# Schizosaccharomyces pombe Sterol regulatory element-binding protein 1 (sre1)

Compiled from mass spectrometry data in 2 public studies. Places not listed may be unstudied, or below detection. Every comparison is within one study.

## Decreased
* phosphate-free medium for 8 h vs before starvation — Schizosaccharomyces pombe whole-cell lysates — 1.5-fold
* phosphate-free medium for 12 h vs before starvation — Schizosaccharomyces pombe whole-cell lysates — 1.9-fold
* phosphate-free medium for 24 h vs before starvation — Schizosaccharomyces pombe whole-cell lysates — 2.8-fold
* phosphate starvation for 12 h vs phosphate-replete medium — culture medium of Schizosaccharomyces pombe cells grown in defined synthetic medium for 12 h — 1.6-fold (n=3)